ZNF486 – Zinc finger protein 486 in Homo sapiens [Q96H40]

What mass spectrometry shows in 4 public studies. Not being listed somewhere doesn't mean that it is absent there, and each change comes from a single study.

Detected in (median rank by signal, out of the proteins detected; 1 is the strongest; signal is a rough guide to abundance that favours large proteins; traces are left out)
- trophectoderm-like cells [#4800 of 8600 (1 study)]

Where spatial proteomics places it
- nucleus [NCI-H1975 cells, NCI-H727 cells]

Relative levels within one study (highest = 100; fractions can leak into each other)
- 697 cells 100, COG-LL-402h cells 97, Kasumi-9 cells 96, LC4-1 cells 89, down to MOLT-4 cells 18

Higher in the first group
- human Huh7 hepatoma cells; 10 mM FAC with copper vs untreated: 1.9x (n=4)

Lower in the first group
- human naive pluripotent stem cells differentiated in 2D culture toward trophectoderm; 2% DMSO vs N2B27 medium without DMSO: 1.9x